Title: ARGLU1, Arginine and glutamate rich 1, Sus scrofa [ENSSSCP00000010183]

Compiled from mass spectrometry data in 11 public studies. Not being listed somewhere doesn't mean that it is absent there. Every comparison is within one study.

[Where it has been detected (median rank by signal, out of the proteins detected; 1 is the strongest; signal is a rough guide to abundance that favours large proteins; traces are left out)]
- endometrium | rank 870 of 5100 (1 study)
- granulosa cells | rank 920 of 4300 (1 study)
- pancreatic ductal organoids | rank 1700 of 8300 (1 study)
- peripheral blood mononuclear cells | rank 1100 of 2800 (1 study)
- lung | rank 1700 of 4600 (1 study)
- liver | rank 2300 of 5600 (1 study)
- kidney | rank 1800 of 3300 (1 study)
- pancreas | rank 3100 of 6900 (1 study)
- proximal colon | rank 2300 of 3500 (1 study)
- left ventricle | rank 2800 of 5000 (1 study)
- left atrium | rank 2900 of 5200 (1 study)
- pituitary gland | rank 3300 of 6400 (1 study)
- right atrium | rank 3000 of 5200 (1 study)
- right ventricle | rank 3000 of 5000 (1 study)